**Scyl1 N-terminal kinase-like protein in Mus musculus**

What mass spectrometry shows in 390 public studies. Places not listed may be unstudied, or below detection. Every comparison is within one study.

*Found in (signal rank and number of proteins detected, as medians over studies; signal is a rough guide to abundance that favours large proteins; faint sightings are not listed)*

* tendon  no. 340 of 2300 (1 study)
* ML-1 cells  no. 610 of 7000 (1 study)
* B16 cells  no. 710 of 5600 (1 study)
* E0771 cells  no. 1000 of 6000 (1 study)
* N9 microglia  no. 1100 of 6300 (1 study)
* sublingual gland  no. 920 of 3900 (1 study)
* mini-oocytes  no. 1200 of 6000 (1 study)
* LLC cells  no. 1100 of 5500 (1 study)
* submandibular gland  no. 1100 of 3900 (1 study)
* pancreatic islets  no. 1500 of 7200 (4 studies, 1000 to 2400)
* cortical astrocytes  no. 1400 of 6500 (1 study)
* pancreas  no. 1500 of 7000 (3 studies, 1100 to 2200)
* CLU177 cells  no. 1200 of 4100 (1 study)
* lung fibroblasts  no. 1600 of 7100 (1 study)
* MutuDC cells  no. 1500 of 6400 (1 study)
* colon epithelial cells  no. 1600 of 6800 (3 studies, 1300 to 2900)
* MH22a cells  no. 1600 of 6300 (1 study)
* lymph node fibroblastic reticular cells  no. 1100 of 2800 (1 study)
* C2C12 cells  no. 1700 of 6100 (2 studies, 300 to 3100)
* spermatocytes  no. 1800 of 7000 (1 study)
* round spermatids  no. 1700 of 6100 (2 studies, 1600 to 1800)
* lung tumor  no. 1700 of 5500 (1 study)
* pericytes  no. 1600 of 5000 (1 study)
* NSC-34 cells  no. 1800 of 6300 (1 study)
* NIH-3T3 cells  no. 1600 of 4900 (7 studies, 1500 to 3800)
* B16-F10 cells  no. 2100 of 7400 (1 study)
* bEnd.3 cells  no. 1800 of 5300 (2 studies, 1700 to 1800)
* neural stem cells  no. 1900 of 6000 (2 studies, 1200 to 2500)
* colon (Mus musculus with Citrobacter rodentium)  no. 1700 of 4700 (1 study)
* muscle stem cells  no. 2100 of 6900 (1 study)
* fibroblasts  no. 2000 of 6400 (2 studies, 1900 to 2100)
* TtT/GF cells  no. 1100 of 2000 (1 study)
* embryo head  no. 2200 of 7400 (1 study)
* cancer-associated fibroblasts  no. 1900 of 5500 (1 study)
* spermatogonia  no. 2000 of 5900 (2 studies, 2000 to 2100)
* thalamus  no. 2500 of 8800 (1 study)
* activated CD4+ T cells  no. 1800 of 4600 (2 studies, 1500 to 2100)
* skin fibroblasts  no. 1900 of 5400 (1 study)
* mIMCD-3 cells  no. 1900 of 5100 (2 studies, 1700 to 2100)
* embryonic fibroblasts  no. 2200 of 6400 (22 studies, middle half 1900 to 2500)
* primary myoblasts  no. 2100 of 6000 (1 study)
* spinal cord neural stem cells  no. 2000 of 5400 (1 study)
* AML12 cells  no. 1800 of 4100 (3 studies, 1600 to 2300)
* liver endothelial cells  no. 1800 of 4100 (1 study)
* neocortex  no. 2000 of 5100 (1 study)
* tenocytes  no. 2200 of 6200 (1 study)
* B cells  no. 2400 of 6800 (2 studies, 1800 to 2900)
* proximal colon  no. 2200 of 5900 (1 study)
* iKras PDAC cells  no. 2100 of 5100 (1 study)
* preosteoclasts  no. 2200 of 5600 (1 study)
* granulosa cells  no. 1700 of 3200 (1 study)
* Ba/F3 cells  no. 2100 of 4900 (3 studies, 1900 to 2100)
* colon  no. 2700 of 8200 (4 studies, 1700 to 3400)
* Hoxb8-derived macrophages  no. 2000 of 4300 (1 study)
* MIN6 cells  no. 2300 of 5600 (2 studies, 1100 to 3400)
* kidney medullary cells  no. 2000 of 4200 (1 study)
* Paneth cells (Mus musculus with Salmonella enterica)  no. 2000 of 4600 (1 study)
* calvarial osteoblasts  no. 2100 of 4800 (1 study)
* macrophages  no. 2300 of 5500 (2 studies, 2000 to 2500)
* brown adipose tissue  no. 2400 of 6000 (5 studies, 1300 to 4100)
* subcutaneous adipose tissue  no. 2900 of 8700 (1 study)
* Paneth cells  no. 2100 of 4600 (1 study)
* cultured microglia  no. 2600 of 7000 (1 study)
* Th2 cells  no. 2600 of 7200 (2 studies, 1600 to 3700)
* small cell lung cancer cells  no. 2400 of 5700 (1 study)
* thoracic aorta  no. 2800 of 7900 (1 study)
* activated B cells  no. 2800 of 7800 (2 studies, 2500 to 3100)
* liver sinusoidal endothelial cells  no. 2600 of 6500 (1 study)
* kidney glomerulus  no. 3000 of 8800 (1 study)
* 1-cell embryo  no. 1600 of 2500 (1 study)
* aorta  no. 2300 of 4800 (1 study)
* late 2-cell embryo  no. 2400 of 5200 (2 studies, 2300 to 2400)
* MEF cells  no. 2300 of 5100 (1 study)
* aortic root  no. 1600 of 2400 (1 study)
* somites  no. 2900 of 7500 (1 study)
* natural killer cells  no. 2300 of 4600 (1 study)
* small intestine  no. 2800 of 6900 (1 study)
* pancreatic epithelial cells  no. 2500 of 5400 (1 study)
* bone marrow-derived macrophages  no. 2700 of 6200 (7 studies, 1300 to 3100)
* cerebellum  no. 2700 of 6300 (6 studies, 1800 to 3400)
* BMA3.1A7 cells  no. 2500 of 5500 (1 study)
* lymph node T cells  no. 2800 of 7000 (1 study)
* lung adenocarcinoma cells  no. 2500 of 5500 (1 study)
* pancreatic cancer organoids  no. 2400 of 5100 (1 study)
* distal colon  no. 2600 of 6000 (1 study)
* visceral adipose tissue  no. 2700 of 6300 (2 studies, 2600 to 2900)
* spleen B cells  no. 2600 of 5900 (2 studies, 2400 to 2900)
* IMG microglial cells  no. 3000 of 7700 (2 studies, 2700 to 3300)
* blood progenitor cells  no. 3100 of 8300 (1 study)
* MII oocytes  no. 2500 of 5200 (2 studies, 2200 to 2800)
* naive CD4+ T cells  no. 2300 of 4200 (2 studies, 2000 to 2500)
* late 1-cell embryo  no. 2500 of 5200 (2 studies, 2300 to 2700)
* pancreatic cancer cells  no. 3000 of 7100 (1 study)
* γδT17 cells  no. 2700 of 6100 (1 study)
* hepatocytes  no. 3100 of 7700 (2 studies, 2300 to 3900)
* intestinal epithelial cells  no. 3000 of 7300 (1 study)
* testis  no. 2900 of 6600 (6 studies, 980 to 3400)
* anterior presomitic mesoderm  no. 3100 of 7500 (1 study)
* immortalized macrophages  no. 2500 of 4900 (1 study)
* NCU10K cells  no. 2100 of 3600 (1 study)
* spinal cord stem cell cultures  no. 2500 of 4900 (1 study)
* cardiac outflow tract  no. 2800 of 6200 (1 study)
* posterior presomitic mesoderm  no. 3100 of 7400 (1 study)
* kidney tubules  no. 2800 of 6100 (2 studies, 2600 to 3000)
* immortalized bone marrow-derived macrophages  no. 2700 of 5700 (2 studies, 2300 to 3200)
* full-grown oocytes  no. 2200 of 3800 (2 studies, 2100 to 2300)
* forepaw  no. 2200 of 3500 (1 study)
* hypothalamus  no. 3000 of 6700 (4 studies, 2800 to 3700)
* LM3 cells  no. 2800 of 5800 (1 study)
* retinal progenitor cells  no. 2500 of 4700 (1 study)
* epididymal white adipose tissue  no. 2900 of 6200 (3 studies, 2100 to 4800)
* cytotoxic T cells  no. 3000 of 6600 (5 studies, 2400 to 3300)
* spinal cord macrophages  no. 3400 of 8400 (1 study)
* 3T3-L1 adipocytes  no. 2000 of 3000 (1 study)
* BV-2 cells  no. 3000 of 6200 (3 studies, 2500 to 3400)
* alveolar macrophages  no. 2400 of 4000 (1 study)
* brain  no. 3000 of 6000 (24 studies, middle half 2500 to 3700)
* liver  no. 3000 of 5900 (40 studies, middle half 2300 to 3700)
* T cells  no. 3200 of 6800 (2 studies, 2800 to 3500)
* spinal cord  no. 2800 of 5400 (2 studies, 2400 to 3300)
* ovary  no. 3200 of 6900 (2 studies, 2800 to 3600)
* forebrain  no. 3400 of 7600 (1 study)
* gonadal white adipocytes  no. 3400 of 7600 (1 study)
* CD8+ T cells  no. 3200 of 6800 (9 studies, middle half 2500 to 3600)
* prefrontal cortex  no. 3100 of 6200 (3 studies, 2400 to 3400)
* mast cells  no. 3200 of 6600 (1 study)
* neuroblastoma tumor  no. 3600 of 8200 (2 studies, 3400 to 3700)
* lung  no. 3300 of 7000 (9 studies, middle half 3100 to 3800)
* dorsal root ganglion  no. 3500 of 7900 (3 studies, 2500 to 3700)
* retina  no. 3300 of 6700 (4 studies, 2200 to 4800)
* primary neurons  no. 3800 of 9200 (1 study)
* paw skin  no. 3400 of 6900 (2 studies, 2700 to 4000)
* colon epithelium (Mus musculus with Citrobacter rodentium)  no. 3200 of 6300 (1 study)
* ileum  no. 3200 of 6100 (1 study)
* head  no. 3100 of 5800 (1 study)
* cortical neurons  no. 3200 of 6000 (5 studies, 1400 to 3800)
* striatum  no. 3100 of 5700 (7 studies, 2100 to 4000)
* kidney  no. 3200 of 6000 (13 studies, middle half 3000 to 3600)
* glomeruli  no. 4100 of 9700 (1 study)
* embryonic stem cells  no. 3200 of 5900 (14 studies, middle half 2500 to 3500)
* intestinal crypts  no. 2600 of 4100 (1 study)
* peritoneal macrophages  no. 3400 of 6800 (1 study)
* Pfa1 cells  no. 2700 of 4100 (1 study)
* KPK cells  no. 2500 of 3700 (1 study)
* femur  no. 3300 of 6200 (1 study)
* small intestine epithelium  no. 2700 of 4200 (2 studies, 2400 to 3000)
* embryo  no. 3100 of 5400 (2 studies, 2700 to 3500)
* sciatic nerve  no. 3500 of 6700 (4 studies, 1900 to 4100)
* J774A.1 cells  no. 3300 of 5900 (1 study)
* AML cells  no. 3200 of 5600 (1 study)
* heart  no. 3300 of 6000 (2 studies, 2300 to 4200)
* RAW264.7 cells  no. 3100 of 5300 (3 studies, 2900 to 3200)
* embryonic cerebral cortex  no. 3300 of 6200 (2 studies, 2800 to 3800)
* Hepa 1-6 cells  no. 3800 of 7800 (1 study)
* cerebral cortex  no. 3500 of 6800 (7 studies, 2500 to 4400)
* nucleus accumbens  no. 3200 of 5400 (1 study)
* diaphragm  no. 3400 of 6100 (1 study)
* hippocampus  no. 3200 of 5400 (18 studies, middle half 2900 to 3700)
* large intestine  no. 3700 of 7300 (1 study)
* hippocampal neurons  no. 3700 of 7300 (2 studies, 3300 to 4100)
* quadriceps muscle  no. 3000 of 4700 (2 studies, 2400 to 3500)
* CD4+ T cells  no. 3700 of 7100 (6 studies, 2400 to 4200)
* subcutaneous white adipose tissue  no. 3600 of 6900 (2 studies, 3500 to 3800)
* hematopoietic progenitor cells  no. 3600 of 6600 (1 study)
* cortex  no. 2900 of 4200 (1 study)
* nucleus pulposus  no. 2900 of 4300 (1 study)
* liver-recruited macrophages  no. 3000 of 4600 (1 study)
* brain endothelial cells  no. 3600 of 6400 (2 studies, 3400 to 3700)
* skeletal muscle  no. 3900 of 7500 (2 studies, 3800 to 4000)
* Th17 cells  no. 3500 of 6000 (1 study)
* bone marrow monocytes  no. 2900 of 4200 (1 study)
* thymus  no. 4000 of 7900 (2 studies, 3700 to 4300)
* preCFU-E bone marrow progenitors  no. 3000 of 4400 (1 study)
* forearm bone  no. 3600 of 6400 (1 study)
* pelvis  no. 3500 of 6100 (1 study)
* stomach  no. 4000 of 7700 (3 studies, 4000 to 4100)
* spleen  no. 4000 of 7500 (9 studies, middle half 3400 to 4100)
* right atrium  no. 3400 of 5500 (1 study)
* midbrain  no. 3300 of 5100 (1 study)
* podocytes  no. 4000 of 7400 (1 study)
* gastruloids  no. 3500 of 5500 (1 study)
* forebrain excitatory neurons  no. 3200 of 4700 (1 study)
* left atrium  no. 3500 of 5500 (1 study)
* dentate gyrus  no. 3300 of 4700 (1 study)
* glomerulus  no. 4100 of 7200 (2 studies, 3600 to 4600)
* pluripotent stem cells  no. 4100 of 7000 (1 study)
* hepatoma cells  no. 4600 of 8600 (1 study)
* splenic red pulp macrophages  no. 4000 of 6400 (1 study)
* adipose tissue  no. 4000 of 6500 (1 study)
* CGR8 cells  no. 4000 of 6000 (1 study)
* neural retina  no. 4100 of 6200 (2 studies, 3700 to 4600)
* microglia  no. 4200 of 6200 (5 studies, 3500 to 4200)
* intestine  no. 4700 of 7800 (2 studies, 4500 to 4900)
* bone marrow  no. 4800 of 7600 (2 studies, 4300 to 5300)
* Neuro-2a cells  no. 5000 of 7200 (2 studies, 4800 to 5200)

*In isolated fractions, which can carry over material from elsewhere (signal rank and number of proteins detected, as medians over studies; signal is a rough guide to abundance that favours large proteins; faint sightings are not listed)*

* embryonic fibroblasts, chromatin gradient fraction 4  no. 380 of 1900 (1 study)
* MH-S cells, extracellular vesicles  no. 910 of 4300 (1 study)
* primary myoblasts, cytoplasm  no. 1000 of 3800 (1 study)
* bone marrow, membranes  no. 1800 of 8900 (1 study)
* cerebral cortex, synaptoneurosomes  no. 2500 of 8600 (1 study)

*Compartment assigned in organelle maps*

* cytoplasm  liver

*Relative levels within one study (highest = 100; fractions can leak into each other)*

* MII oocytes 100, late 1-cell embryo 89, late 2-cell embryo 85, 4-cell embryo 80, down to blastocyst 36
* BV-2 cells 100, cultured microglia 87, microglia 18
* fractions of neural stem cells: whole 100, nucleus 49, cytosol 27

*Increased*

* C2C12 mouse myotubes; sorafenib vs DMSO: 1.6× (n=3)
* mouse embryonic fibroblasts and early iPSC colonies during reprogramming with Yamanaka factors; day 3 vs day 0 of reprogramming, CYLD-deficient: 2.6× (n=3)
* mouse E14Tg2a embryonic stem cells; serum/LIF steady state vs 2iL ground state: quantified only in SL steady state (n=3)
* cytoplasmic fraction of livers from 3-month-old C57BL/6 mice; hepatocyte-specific Atg7 knockout vs control: 3×
* cytoplasmic fraction of livers from 3-month-old C57BL/6 mice; hepatocyte Atg7 knockout with p62 S351A vs control: 2.1×
* cytoplasmic fraction of livers from 3-month-old C57BL/6 mice; hepatocyte Atg7 knockout with p62 T352A vs control: 1.5×
* oocyte-like cells (mini-oocytes) induced in culture from mouse embryonic stem cells vs fully grown oocytes collected from ovaries of mice; 4F mini-oocytes (day 21) vs in vivo fully grown oocytes: 3.6× (n=3)
* oocyte-like cells (mini-oocytes) induced in culture from mouse embryonic stem cells vs fully grown oocytes collected from ovaries of mice; 8F mini-oocytes (day 21) vs in vivo fully grown oocytes: 3.3× (n=3)
* islets of Langerhans from young adult mice; beta-cell Atg7 knockout vs littermate control: 1.4× (n=3)
* primary hepatocytes isolated from liver of adult male C57BL/6NTac mice and 2D-cultured vs liver of adult male C57BL/6NTac mice; 24 h 2D culture of primary hepatocytes vs whole liver: 2.4× (n=8)

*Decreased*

* mouse Ba/F3 cells expressing FLT3-ITD with the insertion in the juxtamembrane domain; quizartinib (24 h) vs untreated: 1.5× (n=4)
* CD8 T cells from spleen of mice; Ant2 knockout vs wild type: quantified only in Wild type (n=5)
* extracellular vesicles from J774 mouse macrophage cultures; Coxiella burnetii infection vs uninfected: 1.5×
* kidney of adult male C57Bl6 mice; 30% caloric restriction vs ad libitum feeding, both with vehicle: quantified only in ad libitum (n=5)
* cytoplasmic fraction of livers from 3-month-old C57BL/6 mice; p62 T352A knock-in vs p62 wild type, both with hepatocyte Atg7 knockout: 2×
* mouse NIH-3T3 fibroblasts; valinomycin vs vehicle: 1.6× (n=3)
* oocytes isolated from mouse ovaries; postnatal day 15 vs day 10: 3× (n=6)
* pancreas of mice; cerulein-induced acute pancreatitis vs sham: 1.7× (n=6)

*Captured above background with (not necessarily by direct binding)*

* streptavidin pull-downs of biotinylated proteins from cortex of adult mice with astrocyte-specific AAV expression; astrocyte TurboID pull-down vs tdTomato control pull-down, both PBS-injected: 2.4× (n=3)
* phagosome lumen proximity-labeling pull-downs from immortalized mouse bone marrow-derived macrophages; HRP-coated E. coli phagosome labeling vs unlabeled E. coli control: quantified only in HRP E. coli (n=3)
* pull-downs with avidin beads from mouse liver lysate; RACK2 pull-down vs beads without RACK2: 10× (n=2)
* pull-downs with avidin beads from mouse liver lysate; RACK2 pull-down vs beads without RACK2, both with 10 uM KIKIC peptide: 6.1× (n=2)
* streptavidin pull-downs from mouse P19 cells expressing gamma1-COP-ultraID vs streptavidin pull-downs from mouse P19 cells expressing ultraID-Ago2; gamma1-COP-ultraID pull-down vs Ago2-ultraID pull-down, mock-treated: quantified only in gamma1-COP mock (n=3)
* streptavidin pull-downs from mouse P19 cells expressing gamma2-COP-ultraID vs streptavidin pull-downs from mouse P19 cells expressing ultraID-Ago2; gamma2-COP-ultraID pull-down vs Ago2-ultraID pull-down, mock-treated: quantified only in gamma2-COP mock (n=3)

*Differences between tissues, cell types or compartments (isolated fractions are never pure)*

* extracellular vesicles from mouse 4T1 breast cancer cells; MoVes vs large EVs: 3.9× lower (n=3)
* Mus musculus; distal vs proximal colon epithelium: 1.8× lower (n=4)
* mouse neural stem cells; nucleus vs whole cell input: 1.9× lower (n=4)
* mouse neural stem cells; nucleus vs cytosol: 1.7× higher (n=4)

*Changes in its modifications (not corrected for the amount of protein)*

* S300 phosphorylation (Q9EQC5): ULK1/ULK2 double knockout mouse embryonic fibroblasts; human ULK1 re-expression vs vector control, both starved in HBSS: 3.4× higher (n=5)